== hprK (HPr kinase/phosphorylase) in Staphylococcus aureus ==

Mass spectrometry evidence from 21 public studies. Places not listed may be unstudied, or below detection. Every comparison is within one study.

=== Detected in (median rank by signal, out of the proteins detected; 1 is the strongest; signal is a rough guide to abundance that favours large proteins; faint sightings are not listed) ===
* cultured cells [rank 410 of 1300 (21 studies, middle half 340 to 490)]

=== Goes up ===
* A549 cell infection environment vs TSB medium, in ciprofloxacin-resistant Staphylococcus aureus (strain NCTC 8325 background): 1.7× (n=3)

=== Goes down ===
* growth in milk vs growth on BHI, in Staphylococcus aureus JE2 (MRSA) cultures grown on agar: 2.2× (n=5)
* growth in milk vs growth on bovine serum, in Staphylococcus aureus JE2 (MRSA) cultures grown on agar: 2.1× (n=5)

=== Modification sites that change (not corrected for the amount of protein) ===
* S305 phosphorylation (Q2G045): acidic pH 5.5 vs pH 7.4, wild type, in Staphylococcus aureus NCTC 8325 cells: 46× higher (n=4)